== Equus caballus T-complex protein 1 subunit zeta (XP_001499464.1) ==

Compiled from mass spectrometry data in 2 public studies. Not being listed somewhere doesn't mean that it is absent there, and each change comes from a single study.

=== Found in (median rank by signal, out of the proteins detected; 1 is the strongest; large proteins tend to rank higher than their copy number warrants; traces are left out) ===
  conceptus: #100 of 730 (1 study)
  gluteal muscle: #200 of 310 (1 study)

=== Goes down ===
  day 12 vs day 10 of gestation [embryos of light-breed mares]: 1.6-fold (n=5)